== Bacillus subtilis yokJ – Immunity protein YokJ ==

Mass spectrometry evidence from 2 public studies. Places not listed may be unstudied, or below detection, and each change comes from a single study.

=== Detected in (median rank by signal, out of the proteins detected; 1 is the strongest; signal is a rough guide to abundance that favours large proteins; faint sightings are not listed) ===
  spores and germinating cells: rank 770 of 1500 (1 study)
  pellicle biofilm: rank 1400 of 2500 (1 study)

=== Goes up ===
  20 h vs 8 h of biofilm growth, in pellicle biofilm of Bacillus subtilis NCIB 3610: 1.8x (n=3)
  32 h vs 8 h of biofilm growth, in pellicle biofilm of Bacillus subtilis NCIB 3610: 1.6x (n=3)